Title: Plasma proteome of 6-month-old male B10.D2(R101) mice

This is blood plasma from adult male wild-type mice of the B10.D2(R101) strain, used as controls for mice that express a transgenic TCRα chain in their T cells. Plasma was digested whole and analysed by label-free shotgun proteomics.

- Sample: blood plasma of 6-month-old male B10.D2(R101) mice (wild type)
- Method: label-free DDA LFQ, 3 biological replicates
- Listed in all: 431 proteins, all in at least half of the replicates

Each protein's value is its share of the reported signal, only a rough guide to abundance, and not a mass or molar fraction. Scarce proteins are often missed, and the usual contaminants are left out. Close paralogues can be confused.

rank	gene	protein name	abundance (ppm)
1	Alb	Albumin	250000
2	Tf	Serotransferrin	91000
3	Apoa1	Apolipoprotein A-I	73000
4	Pzp	Pregnancy zone protein	52000
5	Serpina3k	Serine (or cysteine) peptidase inhibitor, clade A, member 3K	37000
6	C3	Complement C3	37000
7	Serpina1c	Serine (or cysteine) peptidase inhibitor, clade A, member 1C	25000
8	Mug1	Murinoglobulin-1	23000
9	Hpx	Hemopexin	23000
10	Fga	Fibrinogen alpha chain	18000
11	Hbbt1	Hemoglobin subunit beta-1	18000
12	Fgg	Fibrinogen gamma chain	15000
13	Igkc	If kappa light chain	14000
14	Fn1	Fibronectin	13000
15	Hp	Haptoglobin	12000
16	Ces1c	Carboxylesterase 1C	11000
17	Serpina1d	Alpha-1-antitrypsin 1-4	10000
18	Igh-VJ558	Igh protein	9800
19	Apoa4	Apolipoprotein A-IV	9700
20	Fgb	Fibrinogen beta chain	9400
21	Cfh	Complement factor H	9000
22	Kng1	Kininogen-1	8600
23	Ttr	Transthyretin	8300
24	Gc	Vitamin D-binding protein	7900
25	Ighg2b	Immunoglobulin heavy constant gamma 2B	7400
26	Ighg2a	Ig gamma-2A chain C region secreted form	7200
27	Hba	Hemoglobin subunit alpha	7000
28	Serpinc1	Antithrombin-III	6800
29	Plg	Plasminogen	6600
30	Cp	Ceruloplasmin	6400
31	Ighm	Immunoglobulin heavy constant mu	6000
32	Apob	Apolipoprotein B-100	5800
33	Itih4	Inter alpha-trypsin inhibitor, heavy chain 4	5600
34	Apoe	Apolipoprotein E	5400
35	Gsn	Gelsolin	5100
36	Apoh	Beta-2-glycoprotein 1	4900
37	Ahsg	Alpha-2-HS-glycoprotein	4000
38	F2	Prothrombin	4000
39	C4b	Complement C4-B	3500
40	Apoa2	Apolipoprotein A-II	3300
41	Inhca	Inhibitor of carbonic anhydrase	3100
42	Apoc1	Apolipoprotein C-I	3000
43	Clu	Clusterin	2900
44	Serpinf2	Alpha-2-antiplasmin	2900
45	H2-Q10	H-2 class I histocompatibility antigen, Q10 alpha chain	2900
46	Afm	Afamin	2900
47	Hrg	Histidine-rich glycoprotein	2800
48	C5	Complement C5	2700
49	Serpina1e	Alpha-1-antitrypsin 1-5	2600
50	Cfb	Complement factor B	2600
51	Itih2	Inter-alpha-trypsin inhibitor heavy chain H2	2500
52	Serpina1b	Serpina1a protein	2300
53	Lrg1	Leucine-rich HEV glycoprotein	1900
54	Cfi	Complement factor I	1800
55	Itih1	Inter-alpha-trypsin inhibitor heavy chain H1	1700
56	Apoc3	Apolipoprotein C-III	1600
57	Egfr	Epidermal growth factor receptor	1600
58	Itih3	Inter-alpha-trypsin inhibitor heavy chain H3	1600
59	Serping1	Plasma protease C1 inhibitor	1600
60	Igkv6-15	Immunoglobulin kappa variable 6-15	1600
61	Cd5l	CD5 antigen-like	1600
62	Vtn	Vitronectin	1500
63	P01647	Ig kappa chain V-V region HP 124E1	1500
64	Gpld1	Phosphatidylinositol-glycan-specific phospholipase D	1400
65	Klkb1	Plasma kallikrein	1400
66	Fetub	Fetuin-B	1400
67	Ighg3	Ig gamma-3 chain C region	1400
68	Serpina3n	Serine (or cysteine) peptidase inhibitor, clade A, member 3N	1300
69	Orm1	Alpha-1-acid glycoprotein 1	1300
70	Mup14	Major urinary protein 12	1300
71	C8a	Complement component C8 alpha chain	1200
72	Pon1	Serum paraoxonase/arylesterase 1	1200
73	Igkv6-13	Immunoglobulin kappa variable 6-13	1100
74	Serpina6	Corticosteroid-binding globulin	1100
75	Lifr	Leukemia inhibitory factor receptor	1100
76	Obp1a	Odorant-binding protein 1a	1100
77	Cpn2	Carboxypeptidase N subunit 2	1100
78	Il1rap	Interleukin-1 receptor accessory protein	1000
79	Qsox1	Sulfhydryl oxidase 1	950
80	P06330	Ig heavy chain V region AC38 205.12	950
81	C7	Complement component C7	940
82	Azgp1	Zinc-alpha-2-glycoprotein	900
83	Mbl2	Mannose-binding protein C	890
84	C9	Complement component C9	870
85	Q5XFY8	Ig-like domain-containing protein	780
86	Ambp	Protein AMBP	780
87	Cfhr2	BC026782 protein	770
88	C8b	Complement component C8 beta chain	760
89	Jchain	Immunoglobulin J chain	750
90	Serpind1	Heparin cofactor 2	730
91	Actb	Actin, cytoplasmic 1	700
92	Saa4	Serum amyloid A-4 protein	630
93	Cpn1	Carboxypeptidase N catalytic chain	630
94	A2IXM7	Anti-CD30 moab Ki-4 scFv	630
95	Serpina10	Protein Z-dependent protease inhibitor	620
96	B2m	Beta-2-microglobulin	610
97	LOC207685	Ig lambda-1 chain C region	610
98	F10	Coagulation factor X	610
99	Lum	Lumican	600
100	C4bpa	C4b-binding protein	600
101	Cfhr4	Complement factor H-related 4	560
102	Gpx3	Glutathione peroxidase 3	550
103	C6	Complement component C6	540
104	F12	Coagulation factor XII	500
105	C8g	Complement component C8 gamma chain	500
106	Igk	Igk protein	500
107	Cfd	Complement factor D	500
108	Mbl1	Mannose-binding protein A	490
109	Ppbp	Chemokine subfamily B Cys-X-Cys	470
110	Serpina3m	Serine protease inhibitor A3M	460
111	Ighv1-22	Immunoglobulin heavy variable 1-22	460
112	Igfals	Insulin-like growth factor-binding protein complex acid labile subunit	450
113	C1ra/C1rb	Complement C1r-A subcomponent	450
114	Igkv1-135	Immunoglobulin kappa variable 1-135	440
115	P01654	Ig kappa chain V-III region PC 2880/PC 1229	440
116	Igkv5-39	Immunoglobulin kappa variable 5-39	440
117	C1s1	Complement C1s-1 subcomponent	440
118	Thbs1	Thrombospondin-1	440
119	Selenop	Selenoprotein P	430
120	Cpb2	Carboxypeptidase B2	410
121	Ighv14-2	Immunoglobulin heavy variable 14-2	380
122	Apom	Apolipoprotein M	370
123	Kng2	Kininogen 2	350
124	Igkv4-55	Immunoglobulin kappa variable 4-55	340
125	Igkv12-44	Immunoglobulin kappa variable 12-44	330
126	Ecm1	Extracellular matrix protein 1	320
127	F5	Coagulation factor V	320
128	Rbp4	Retinol-binding protein 4	310
129	F13b	Coagulation factor XIII B chain	310
130	Apod	Apolipoprotein D	300
131	Cfp	Properdin	270
132	C4a	Complement C4-A	270
133	Pglyrp2	N-acetylmuramoyl-L-alanine amidase	270
134	Serpinf1	Pigment epithelium-derived factor	270
135	Scgb2b2	Secretoglobin family 2B member 2	250
136	Hgfac	Hepatocyte growth factor activator serine protease	250
137	Masp2	Mannan-binding lectin serine protease 2	250
138	C1qc	Complement C1q subcomponent subunit C	240
139	P01725	Ig lambda-1 chain V region S178	230
140	Agt	Angiotensinogen	220
141	Pltp	Phospholipid transfer protein	220
142	Igkv9-120	Immunoglobulin kappa chain variable 9-120	220
143	C1qb	Complement C1q subcomponent subunit B	220
144	Igkv9-124	Immunoglobulin kappa chain variable 9-124	210
145	F13a1	Coagulation factor XIII A chain	210
146	scFv 6H8	ScFv 6H8 protein	210
147	Masp1	Mannan-binding lectin serine protease 1	200
148	Lcat	Phosphatidylcholine-sterol acyltransferase	200
149	Tcn2	Transcobalamin-2	200
150	Mgam	Sucrase-isomaltase, intestinal	200
151	Ces1b	Carboxylic ester hydrolase	190
152	IgG1	Ig kappa chain V-II region 26-10	190
153	Adipoq	Adiponectin	180
154	Iglc2	Ig lambda-2 chain C region	180
155	MHC integral membrane protein	Integral membrane protein	180
156	CP1-10VL	CP1-10 light chain variable region	180
157	Fcgbp	Mucin-2	170
158	Serpina7	Thyroxine-binding globulin	170
159	Fbln1	Fibulin-1	170
160	Crp	C-reactive protein	170
161	Ighv1-18	Immunoglobulin heavy variable V1-18	160
162	AI182371	AI182371 protein	160
163	Scgb1b20	ABPA20	150
164	Efemp1	EGF-containing fibulin-like extracellular matrix protein 1	150
165	IGHVDJ	Ig heavy chain V region 102	150
166	Saa1	Serum amyloid A-1 protein	140
167	Proz	Vitamin K-dependent protein Z	130
168	Ca2	Carbonic anhydrase 2	130
169	Igkv4-57	Immunoglobulin kappa variable 4-57	130
170	Igkv17-127	Immunoglobulin kappa variable 17-127	130
171	Ighv9-1	Immunoglobulin heavy variable 9-1	120
172	Igkv12-41	Immunoglobulin kappa chain variable 12-41	120
173	Ighv5-16	Immunoglobulin heavy variable 5-16	120
174	Igh	Igh protein	120
175	Apoc4	Apolipoprotein C-IV	120
176	Ighv4-1	Immunoglobulin heavy variable 4-1	120
177	Apoc2	Apolipoprotein C-II	120
178	Gm5938	Predicted gene 5938	110
179	A2NW55	E8 variable heavy chain	110
180	IGHE	Immunoglobulin heavy constant epsilon	100
181	Scgb1b2	ABPA2	100
182	Ighv14-1	Immunoglobulin heavy variable 14-1	100
183	Mup20	Major urinary protein 20	100
184	Ighv7-1	Ig heavy chain V region M511	99
185	Ighv1-81	Immunoglobulin heavy variable 1-81	98
186	Csf1r	Macrophage colony-stimulating factor 1 receptor	96
187	Igkv4-63	Immunoglobulin kappa variable 4-63	94
188	Ighv5-12	Immunoglobulin heavy variable 5-12	93
189	Igkv4-58	Ig kappa chain V-IV region S107B	93
190	Pf4	Platelet factor 4	90
191	Habp2	Factor VII-activating protease	90
192	Vcam1	Vascular cell adhesion protein 1	89
193	Orm2	Alpha-1-acid glycoprotein 2	89
194	Gsto1	Glutathione S-transferase omega-1	85
195	Igkv4-53	Immunoglobulin kappa variable 4-53	84
196	Pkm	Pyruvate kinase PKM	84
197	Igkv8-19	Immunoglobulin kappa variable 8-19	83
198	Fcn1	Ficolin-1	83
199	Gp1ba	Platelet glycoprotein Ib alpha chain	83
200	H2-Q4	Histocompatibility 2, Q region locus 4	83
201	Ighv1-39	Immunoglobulin heavy variable 1-39	81
202	Psap	Prosaposin	80
203	Apon	Apolipoprotein N	79
204	Proc	Vitamin K-dependent protein C	79
205	C1qa	Complement C1q subcomponent subunit A	79
206	Amy1	Alpha-amylase 1	77
207	Psmb8	Proteasome subunit beta type-8	76
208	Cpq	Carboxypeptidase Q	74
209	Postn	Periostin	69
210	Mup8	Major urinary protein 5	67
211	Ighv1-15	Immunoglobulin heavy variable 1-15	65
212	Igkv4-70	Anti-MOG Z12 variable light chain	65
213	Sod3	Extracellular superoxide dismutase [Cu-Zn]	64
214	Ctsb	Cathepsin B	64
215	Igkv16-104	Immunoglobulin kappa variable 16-104	64
216	Iglv3	Immunoglobulin lambda variable 3	64
217	Pla2g7	Platelet-activating factor acetylhydrolase	63
218	Tfrc	Transferrin receptor protein 1	63
219	Ighv9-3	Immunoglobulin heavy variable V9-3	62
220	Bche	Cholinesterase	61
221	Q7TS98	Anti-colorectal carcinoma light chain	61
222	Ighv1-76	Immunoglobulin heavy variable 1-76	60
223	Apcs	Serum amyloid P-component	59
224	Ighv1-53	Ig heavy chain V region VH558 B4	58
225	Igkv4-86	Ig kappa chain V-VI region SAPC 10	57
226	Igkv8-27	Immunoglobulin kappa chain variable 8-27	57
227	Ighv1-47	Immunoglobulin heavy variable 1-47	55
228	Mst1	Hepatocyte growth factor-like protein	55
229	Igkv2-137	Ig kappa chain V-II region 7S34.1	54
230	Gm1553	Lacrein	53
231	Gm20730	Ig kappa chain V-II region 2S1.3	52
232	Pros1	Vitamin K-dependent protein S	50
233	Psma5	Proteasome subunit alpha type-5	49
234	Ighv3-6	Ig heavy chain V region 3-6	48
235	C2	Complement C2	48
236	Tmsb4x	Thymosin beta-4	47
237	Umod	Uromodulin	47
238	Scgb2b20	Secretoglobin family 2B member 20	46
239	Tgfbi	Transforming growth factor-beta-induced protein ig-h3	46
240	Igkv8-28	Immunoglobulin kappa variable 8-28	45
241	Q920E9	Pterin-mimicking anti-idiotope kappa chain variable region	44
242	Ighv1-20	Immunoglobulin heavy variable V1-20	41
243	Ighv1-78	Immunoglobulin heavy variable 1-78	41
244	Igkv12-89	Immunoglobulin kappa chain variable 12-89	40
245	Ighv9-2	Immunoglobulin heavy variable V9-2	40
246	Serpina1a	Alpha-1-antitrypsin 1-1	39
247	P01665	Ig kappa chain V-III region PC 7043	39
248	Aldoa	Fructose-bisphosphate aldolase A	38
249	Albfm1	Albumin superfamily member 1	37
250	F7	Coagulation factor VII	35
251	Ighv8-12	Immunoglobulin heavy variable V8-12	34
252	Vim	Vimentin	33
253	Flt4	Vascular endothelial growth factor receptor 3	32
254	Btd	Biotinidase	32
255	Ace	Angiotensin-converting enzyme	32
256	Ces2e	Pyrethroid hydrolase Ces2e	32
257	Pi16	Peptidase inhibitor 16	31
258	P01648	Ig kappa chain V-V region HP 91A3	30
259	Psma7	Proteasome subunit alpha type-7	30
260	Gsr	Glutathione reductase, mitochondrial	30
261	Igkv8-24	Immunoglobulin kappa chain variable 8-24	29
262	Igkv7-33	Ig kappa chain V-I region S107A	28
263	Spp2	Secreted phosphoprotein 24	27
264	P01671	Ig kappa chain V-III region PC 7175	27
265	Clec3b	Tetranectin	27
266	Lcp1	Plastin-2	27
267	Pcbp1	Poly(rC)-binding protein 1	26
268	Gapdh	Glyceraldehyde-3-phosphate dehydrogenase	26
269	Ighv8-8	Immunoglobulin heavy variable 8-8	25
270	Aldh3a1	Aldehyde dehydrogenase, dimeric NADP-preferring	25
271	Cfhr1	Complement factor H-related 1	25
272	U5LP42	Anti-H5N1 hemagglutinin monoclonal anitbody H5M9 heavy chain	24
273	Actg1	Gamma actin-like protein	23
274	Thbs4	Thrombospondin-4	23
275	Ighv6-6	Immunoglobulin heavy variable 6-6	23
276	Vwf	von Willebrand factor	22
277	Ighv13-2	Immunoglobulin heavy variable 13-2	21
278	Sell	L-selectin	20
279	Ppia	Peptidyl-prolyl cis-trans isomerase A	20
280	Igkv5-48	Immunoglobulin kappa variable 5-48	20
281	Nid1	Nidogen-1	20
282	Bpifa2	BPI fold-containing family A member 2	20
283	X5J4Q3	IgM heavy chain VDJ region	20
284	Ca1	Carbonic anhydrase 1	19
285	Lyz2	Lysozyme C-2	18
286	X5J4H8	IgG1 heavy chain VDJ region	18
287	Hspa5	Endoplasmic reticulum chaperone BiP	18
288	Igkv3-10	Ig kappa chain V-III region ABPC 22/PC 9245	18
289	Sparcl1	SPARC-like protein 1	18
290	Cd44	CD44 antigen	18
291	Gp5	Platelet glycoprotein V	17
292	Lipc	Hepatic triacylglycerol lipase	17
293	Obp1b	Odorant-binding protein 1b	17
294	Lbp	Lipopolysaccharide-binding protein	17
295	Man1a1	Mannosyl-oligosaccharide 1,2-alpha-mannosidase IA	17
296	Igfbp3	Insulin-like growth factor-binding protein 3	17
297	Prdx2	Peroxiredoxin-2	17
298	Sod1	Superoxide dismutase [Cu-Zn]	16
299	Ighv1-42	Immunoglobulin heavy variable V1-42	16
300	Tkt	Transketolase	16
301	Serpina3c	Serine protease inhibitor A3C	16
302	Mup3	Major urinary protein 3	16
303	Colec11	Collectin-11	16
304	Igkv12-38	Immunoglobulin kappa chain variable 12-38	15
305	H2-K	MHC class I heavy chain H2-K	15
306	Col1a1	Collagen alpha-1(I) chain	15
307	Igkv2-112	Ig kappa chain V-II region MOPC 511	15
308	A2NMA2	Anti-carcinoma embryonic antigen heavy chain variable region	15
309	Pfn1	Profilin-1	15
310	Ighv10-3	Immunoglobulin heavy variable V10-3	15
311	Igkv5-37	Immunoglobulin kappa variable 5-37	14
312	Cst6	Cystatin E/M	14
313	Cela1	Chymotrypsin-like elastase family member 1	14
314	Psmb1	Proteasome subunit beta type-1	13
315	F9	Coagulation factor IX	13
316	Ccl8	C-C motif chemokine 8	13
317	Ywhaz	14-3-3 protein zeta/delta	13
318	Man2b1	Lysosomal alpha-mannosidase	13
319	Ighv2-9	Immunoglobulin heavy variable 2-9	13
320	Pigr	Polymeric immunoglobulin receptor	12
321	Dbi	Acyl-CoA-binding protein	12
322	Cst3	Cystatin-C	12
323	Ighv1-62-2	Immunoglobulin heavy variable 1-62-2	12
324	Ctss	Cathepsin S	12
325	LC	MAb 31C6 light chain	12
326	Ighv7-4	Immunoglobulin heavy variable 7-4	12
327	env	MLV-related proviral Env polyprotein	12
328	Ltf	Lactotransferrin	12
329	Igf1	Insulin-like growth factor 1	12
330	Saa2	Serum amyloid A protein	12
331	Pcyox1	Prenylcysteine oxidase 1	11
332	Igfbp4	Insulin-like growth factor-binding protein 4	11
333	Tnc	Tenascin	11
334	Hspa8	Heat shock cognate 71 kDa protein	11
335	Ighv11-2	Immunoglobulin heavy variable V11-2	11
336	Ighv2-2	IgA heavy chain VDJ region	11
337	Cdh1	Cadherin-1	11
338	Ldha	L-lactate dehydrogenase A chain	11
339	Dkk3	Dickkopf-related protein 3	11
340	Igkv3-1	Immunoglobulin kappa variable 3-1	10
341	Tpi1	Triosephosphate isomerase	10
342	Igh-V7183	B9-scFv	10
343	H2-D1	H-2 class I histocompatibility antigen, D-B alpha chain	9.8
344	Ctse	Cathepsin E	9.8
345	Cycs	Cytochrome c, somatic	9.7
346	Tln1	Talin-1	9.4
347	Serpine2	Glia-derived nexin	9.1
348	Txn	Thioredoxin	8.9
349	Psma1	Proteasome subunit alpha type-1	8.9
350	Mmp2	72 kDa type IV collagenase	8.8
351	Mup4	Major urinary protein 4	8.6
352	Arhgef11	Rho guanine nucleotide exchange factor 11	8.5
353	Psma6	Proteasome subunit alpha type-6	8.2
354	Icam1	Intercellular adhesion molecule 1	8.2
355	Ighv8-13	Immunoglobulin heavy variable 8-13	8.2
356	Enpp2	Autotaxin	7.9
357	Grn	Granulins	7.8
358	Dpep2	Dipeptidase 2	7.6
359	Fabp5	Fatty acid-binding protein 5	7.3
360	Ncam1	Neural cell adhesion molecule 1	7.1
361	Fbln5	Fibulin-5	7.1
362	Xdh	Xanthine dehydrogenase/oxidase	6.9
363	Igfbp5	Insulin-like growth factor-binding protein 5	6.8
364	Blmh	Bleomycin hydrolase	6.8
365	Ighv1-9	Immunoglobulin heavy variable V1-9	6.7
366	Q5R3X8	CH2-domain	6.7
367	P01636	Ig kappa chain V-V region MOPC 149	6.5
368	Fgl1	Fibrinogen-like protein 1	6.2
369	Psma2	Proteasome subunit alpha type-2	5.9
370	Psma3	Proteasome subunit alpha type-3	5.9
371	Ppic	Peptidyl-prolyl cis-trans isomerase C	5.9
372	Me1	NADP-dependent malic enzyme	5.6
373	Hsp90ab1	Heat shock protein HSP 90-beta	5.6
374	Ggh	Gamma-glutamyl hydrolase	5.5
375	Ighv14-4	Immunoglobulin heavy variable 14-4	5.5
376	Lrp1	Prolow-density lipoprotein receptor-related protein 1	5.5
377	Antxr2	Anthrax toxin receptor 2	5.3
378	S100a9	Protein S100-A9	5.2
379	Olfm1	Noelin	5.1
380	F11	Coagulation factor XI	5.1
381	Timp3	Metalloproteinase inhibitor 3	5.1
382	Cfl1	Cofilin-1	5
383	Ctsd	Cathepsin D	5
384	Scgb2b24	Secretoglobin family 2B member 24	5
385	Col1a2	Collagen alpha-2(I) chain	4.9
386	Spp1	Osteopontin	4.7
387	Psmb2	Proteasome subunit beta type-2	4.6
388	Tuba1b	Tubulin alpha-1B chain	4.5
389	Psma4	Proteasome subunit alpha type-4	4.3
390	Pgam2	Phosphoglycerate mutase 2	4.3
391	IgVH	Ig heavy chain V region 1-62-3	4.2
392	Scgb1a1	Uteroglobin	4.2
393	Ubc	Ubiquitin-60S ribosomal protein L40	4.2
394	Amy2a5	Pancreatic alpha-amylase 2a5	4.1
395	Ighv1-12	Immunoglobulin heavy variable V1-12	4.1
396	Ctsz	Cathepsin Z	4
397	Tubb4b/Tubb4a	Tubulin beta-4B chain	4
398	Sfn	14-3-3 protein sigma	4
399	Aldob	Fructose-bisphosphate aldolase B	3.8
400	C1qtnf3	Complement C1q tumor necrosis factor-related protein 3	3.7
401	Nme2/Nme1	Nucleoside diphosphate kinase B	3.7
402	Gsta4	Glutathione S-transferase A4	3.4
403	Loxl1	Lysyl oxidase homolog 1	3.4
404	Adgre5	Adhesion G protein-coupled receptor E5	3.4
405	Q53VQ0	VH region	3.3
406	Vcl	Vinculin	3.3
407	Eno1	Alpha-enolase	3.2
408	Ighv1-58	Immunoglobulin heavy variable 1-58	3.1
409	LOC100046793	LOC100046793 protein	3.1
410	Adgrf5	Adhesion G protein-coupled receptor F5	2.9
411	Cdh5	Cadherin-5	2.9
412	Eef1a1/Eef1a2	Elongation factor 1-alpha 1	2.9
413	Apof	Apolipoprotein F	2.7
414	Ighv1-5	Immunoglobulin heavy variable V1-5	2.5
415	Pla1a	Phospholipase A1 member A	2.4
416	Pgk1	Phosphoglycerate kinase 1	2.3
417	X5J563	IgA heavy chain VDJ region	2.2
418	Cdh13	Cadherin-13	2.2
419	Ighv2-5	Immunoglobulin heavy variable 2-5	2.2
420	Ighv1-11	Immunoglobulin heavy variable V1-11	2
421	Lgals3	Galectin-3	2
422	Iglc3	Ig lambda-3 chain C region	1.7
423	Rnase4	Ribonuclease 4	1.6
424	Col3a1	Collagen alpha-1(III) chain	1.5
425	Glycam1	Glycosylation-dependent cell adhesion molecule 1	1.3
426	Lpo	Lactoperoxidase	1.1
427	Fasn	Fatty acid synthase	1
428	A2m	Alpha-2-macroglobulin-P	0.8
429	Prdx6	Peroxiredoxin-6	0.76
430	P4hb	Protein disulfide-isomerase	0.75
431	A1bg	Alpha-1B-glycoprotein	0.33

The list begins with the major liver-made plasma proteins: albumin, serotransferrin, apolipoprotein A-I, pregnancy zone protein and complement C3. Immunoglobulin heavy and light chains and complement factors are also prominent. Hemoglobin beta ranks high, so some red cell material is present.